IGHV3-30-3 (Immunoglobulin heavy variable 3-30-3), Homo sapiens [P0DP02]

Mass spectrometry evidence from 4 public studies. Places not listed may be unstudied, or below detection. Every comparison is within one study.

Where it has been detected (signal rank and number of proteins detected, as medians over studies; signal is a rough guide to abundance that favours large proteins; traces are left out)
* thoracic aorta	#360 of 6800 (1 study)
* ovarian tumor	#1900 of 6400 (1 study)

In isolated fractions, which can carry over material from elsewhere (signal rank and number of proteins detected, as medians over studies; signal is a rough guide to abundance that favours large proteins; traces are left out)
* ascites, extracellular vesicles	#85 of 1500 (1 study)
* ascites, soluble fraction	#44 of 380 (1 study)

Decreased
* large extracellular vesicles isolated from blood plasma of healthy adults; 7 days storage vs immediate processing, citrate tube: 12-fold (n=3)

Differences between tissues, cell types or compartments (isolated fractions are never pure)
* Homo sapiens ascites; EV-rich SEC fraction vs bulk protein SEC fraction: 4-fold lower (n=12)